**Tp53rkb, EKC/KEOPS complex subunit Tp53rkb in Mus musculus [Q99PW4]**

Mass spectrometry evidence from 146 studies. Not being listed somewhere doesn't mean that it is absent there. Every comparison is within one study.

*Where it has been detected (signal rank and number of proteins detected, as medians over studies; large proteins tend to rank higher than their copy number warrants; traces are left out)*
- bone marrow inflammatory monocytes [#1600 of 6700 (1 study)]
- tenocytes [#2000 of 6200 (1 study)]
- marginal zone B cells [#1900 of 4900 (1 study)]
- splenic marginal zone B cells [#1900 of 4900 (1 study)]
- RAW264.7 cells [#2100 of 5700 (2 studies, 1600 to 2500)]
- γδT17 cells [#2200 of 6100 (1 study)]
- immortalized bone marrow-derived macrophages [#2500 of 6300 (1 study)]
- peritoneal macrophages [#2700 of 6800 (1 study)]
- cortical cultures (Mus musculus with Human alphaherpesvirus 1) [#2100 of 4100 (1 study)]
- RAW264.7 cells (Mus musculus with Streptococcus suis) [#1800 of 2800 (1 study)]
- BV-2 cells [#3100 of 8100 (1 study)]
- cultured microglia [#3000 of 7000 (1 study)]
- B cells [#2700 of 6000 (1 study)]
- BMA3.1A7 cells [#2700 of 5500 (1 study)]
- microglia [#3000 of 7000 (5 studies, 1900 to 4000)]
- cortical cultures [#2400 of 4200 (1 study)]
- spleen B cells [#2800 of 5900 (2 studies, 2700 to 3000)]
- Hepa 1-6 cells [#3300 of 7800 (1 study)]
- retina [#2800 of 5400 (6 studies, 2200 to 5000)]
- CD8+ T cells [#3200 of 6800 (6 studies, 2900 to 4600)]
- cerebral cortex [#3300 of 7200 (3 studies, 2700 to 5700)]
- spinal cord macrophages [#3600 of 8400 (1 study)]
- Ba/F3 cells [#2800 of 4900 (1 study)]
- lung tumor [#2700 of 4400 (1 study)]
- thymus [#3500 of 7800 (3 studies, 2500 to 5000)]
- naive CD8+ T cells [#2700 of 4700 (2 studies, 2700 to 2800)]
- J774A.1 cells [#3100 of 5900 (1 study)]
- lung fibroblasts [#3400 of 7100 (1 study)]
- soleus muscle [#2800 of 4800 (1 study)]
- primary myoblasts [#3200 of 6000 (1 study)]
- embryonic fibroblasts [#3600 of 7300 (4 studies, 3300 to 5000)]
- lung neutrophils [#2800 of 4200 (1 study)]
- activated B cells [#3800 of 7800 (2 studies, 3300 to 4300)]
- liver [#3500 of 6400 (17 studies, middle half 2700 to 4000)]
- embryonic stem cells [#3300 of 5700 (6 studies, 3000 to 4000)]
- CD4+ T cells [#3700 of 7100 (4 studies, 3100 to 4400)]
- forebrain excitatory neurons [#3000 of 4700 (1 study)]
- testis [#4100 of 8600 (3 studies, 3600 to 4600)]
- neural retina [#3500 of 6200 (2 studies, 3300 to 3600)]
- spermatocytes [#3700 of 7000 (1 study)]
- small cell lung cancer cells [#3300 of 5700 (1 study)]
- splenic red pulp macrophages [#3500 of 6400 (1 study)]
- bone marrow-derived macrophages [#3500 of 6300 (4 studies, 3300 to 4700)]
- nucleus pulposus [#2900 of 4300 (1 study)]
- retinal progenitor cells [#3100 of 4700 (1 study)]
- immortalized macrophages [#3200 of 4900 (1 study)]
- midbrain [#3200 of 5100 (1 study)]
- cardiac outflow tract [#3600 of 6200 (1 study)]
- cerebellum [#3700 of 6500 (2 studies, 2700 to 4700)]
- spermatogonia [#3900 of 7300 (1 study)]
- muscle stem cells [#3800 of 6900 (1 study)]
- spinal cord stem cell cultures [#3200 of 4900 (1 study)]
- hippocampus [#3900 of 6800 (5 studies, 2200 to 4600)]
- distal colon [#3600 of 6000 (1 study)]
- subcutaneous adipose tissue [#4400 of 8700 (1 study)]
- proximal colon [#3600 of 5900 (1 study)]
- calvarial osteoblasts [#3300 of 4800 (1 study)]
- head [#3600 of 5800 (1 study)]
- MutuDC cells [#3900 of 6400 (1 study)]
- spleen [#4300 of 7800 (4 studies, 2000 to 5400)]
- neocortex [#3500 of 5100 (1 study)]
- heart [#3600 of 5400 (2 studies, 3300 to 4000)]
- visceral adipose tissue [#4600 of 8700 (1 study)]
- skin fibroblasts [#3700 of 5400 (1 study)]
- ileum [#3900 of 6100 (1 study)]
- IMG microglial cells [#4300 of 7300 (1 study)]
- NIH-3T3 cells [#3800 of 5700 (1 study)]
- B16 cells [#3800 of 5600 (1 study)]
- hippocampal neurons [#4300 of 7300 (2 studies, 3600 to 5100)]
- brown adipose tissue [#4200 of 7000 (2 studies, 4000 to 4500)]
- T cells [#4200 of 6800 (2 studies, 3500 to 4900)]
- cytotoxic T cells [#4100 of 6700 (4 studies, 3400 to 4600)]
- kidney [#4400 of 7400 (5 studies, 3400 to 5100)]
- subcutaneous white adipose tissue [#4300 of 6900 (2 studies, 3300 to 5300)]
- cancer-associated fibroblasts [#3800 of 5500 (1 study)]
- Th2 cells [#4400 of 7200 (1 study)]
- CGR8 cells [#4100 of 6000 (1 study)]
- round spermatids [#4500 of 7000 (1 study)]
- liver sinusoidal endothelial cells [#4400 of 6500 (1 study)]
- adipose tissue [#4400 of 6500 (1 study)]
- striatum [#4600 of 7000 (2 studies, 3200 to 6000)]
- kidney glomerulus [#5200 of 8800 (1 study)]
- ovary [#5000 of 7900 (1 study)]
- brain [#4800 of 6900 (7 studies, 2100 to 5800)]
- colon epithelial cells [#5200 of 7700 (1 study)]
- lung [#5400 of 7900 (3 studies, 3900 to 5600)]
- colon [#6400 of 9400 (2 studies, 6200 to 6600)]

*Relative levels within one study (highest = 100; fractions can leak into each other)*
- fractions of neural stem cells: cytosol 100, whole 50, nucleus 19

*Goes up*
- CD3/CD28 activation for 48 h vs non-stimulated, empty vector, in primary CD4+ T cells from mice transduced with an empty vector: quantified only in Control 48 h (n=4)
- serum/LIF steady state vs 2iL ground state, in mouse E14Tg2a embryonic stem cells: quantified only in SL steady state (n=3)
- epiblast-like stem cells (72 h) vs 2iL ground state, in mouse E14Tg2a embryonic stem cells: quantified only in EpiLSC (n=3)
- Lrrc58 siRNA B vs scramble siRNA, in primary hepatocytes isolated from mouse liver, cultured: 1.3x (n=5)

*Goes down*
- activated vs naive, in primary B cells from mouse lymph nodes: 1.8x (n=3)
- LPS and IL-4 (24 h) vs naive, in CD19+ B cells sorted from lymph nodes of adult C57BL/6 mice: 1.9x (n=3)
- anti-CD40 + IL-4 (40 h) vs naive, in B cells purified from lymph nodes of adult C57BL/6 mice: 2.7x (n=3)
- anti-IgM (40 h) vs naive, in B cells purified from lymph nodes of adult C57BL/6 mice: 2.1x (n=3)
- anti-IgM + anti-CD40 (40 h) vs naive, in B cells purified from lymph nodes of adult C57BL/6 mice: 2.1x (n=3)
- anti-IgM + anti-CD40 + IL-4 (40 h) vs naive, in B cells purified from lymph nodes of adult C57BL/6 mice: 3x (n=3)
- anti-IgM + IL-4 (40 h) vs naive, in B cells purified from lymph nodes of adult C57BL/6 mice: 4x (n=3)
- CYLD-deficient vs wild-type, day 3 of reprogramming, in mouse embryonic fibroblasts and early iPSC colonies during reprogramming with Yamanaka factors: quantified only in WT day 3 (n=3)
- CYLD-deficient vs wild-type, day 4 of reprogramming, in mouse embryonic fibroblasts and early iPSC colonies during reprogramming with Yamanaka factors: quantified only in WT day 4 (n=3)
- 48 h vs 0 h, in mouse embryonic stem cell-derived gastruloids: 1.6x (n=3)
- LPS (6 h) vs untreated, in immortalized mouse macrophages (wild type): 2.7x (n=3)
- LPS (24 h) vs untreated, in immortalized mouse macrophages (wild type): 2.2x (n=3)
- LPS (6 h) vs untreated, in MARCKS knockout cells, in immortalized mouse macrophages with CRISPR MARCKS knockout: 2.2x (n=3)
- LPS (24 h) vs untreated, in MARCKS knockout cells, in immortalized mouse macrophages with CRISPR MARCKS knockout: 2.7x (n=3)
- IL-4 and IL-33 vs untreated, in cultured primary mouse mast cells: quantified only in untreated (n=4)
- postnatal day 15 vs day 10, in oocytes isolated from mouse ovaries: quantified only in P10 (n=6)
- high-fat diet vs control diet, in subcutaneous white adipose tissue of adult male C57BL/6 mice: 2x (n=6)

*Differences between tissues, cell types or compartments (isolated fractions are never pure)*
- nucleus vs whole cell input, in mouse neural stem cells: 2.6x lower (n=4)
- nucleus vs cytosol, in mouse neural stem cells: 5.2x lower (n=4)
- outer nuclear layer vs photoreceptor segments, in control mice, in Mus musculus: 2.1x higher (n=6)